## CG9890 (Zinc finger protein 277), Drosophila melanogaster

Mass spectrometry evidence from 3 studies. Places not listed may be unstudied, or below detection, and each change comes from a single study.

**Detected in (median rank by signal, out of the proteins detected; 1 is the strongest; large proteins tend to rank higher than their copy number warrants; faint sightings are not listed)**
- prepupa — no. 4400 of 6900 (1 study)

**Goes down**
- P. entomophila infection (16 h) vs uninfected — dissected guts of adult female Drosophila melanogaster — 2.7× (n=5)

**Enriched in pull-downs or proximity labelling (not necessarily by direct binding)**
- UV crosslinked vs non-crosslinked — oligo-dT polyA+ RNA pull-downs from Drosophila S2 cells — 18× (n=3)
- formaldehyde crosslinked vs non-crosslinked — oligo-dT polyA+ RNA pull-downs from Drosophila S2 cells — 11× (n=3)